## FSTL1 (Follistatin like 1) in Canis lupus [F1PY69]

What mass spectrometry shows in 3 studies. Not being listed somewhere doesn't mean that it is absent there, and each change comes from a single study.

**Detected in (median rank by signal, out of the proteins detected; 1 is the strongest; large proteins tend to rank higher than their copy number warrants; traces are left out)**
• cerebrospinal fluid  rank 180 of 1000 (1 study)
• endothelial colony-forming cells  rank 2500 of 7200 (1 study)

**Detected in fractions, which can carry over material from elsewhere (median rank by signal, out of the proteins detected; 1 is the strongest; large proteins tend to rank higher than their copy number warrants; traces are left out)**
• adipose-derived mesenchymal stem cells, culture medium  rank 73 of 770 (1 study)
• cerebrospinal fluid, depleted of abundant proteins  rank 100 of 1100 (1 study)
• cerebrospinal fluid, SEC fraction 5  rank 230 of 1200 (1 study)
• cerebrospinal fluid, SEC fraction 4  rank 340 of 1100 (1 study)

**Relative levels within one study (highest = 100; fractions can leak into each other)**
• fractions of cerebrospinal fluid: depleted of abundant proteins 100, whole 40, SEC fraction 5 18, SEC fraction 4 8, down to extracellular vesicles 5

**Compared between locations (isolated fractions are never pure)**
• pooled cerebrospinal fluid from dogs | SEC fraction 3 (EV-enriched) vs intact CSF | 7.1× lower (n=3)
• pooled cerebrospinal fluid from dogs | SEC fraction 3 vs SEC fraction 5 | 3.6× lower (n=3)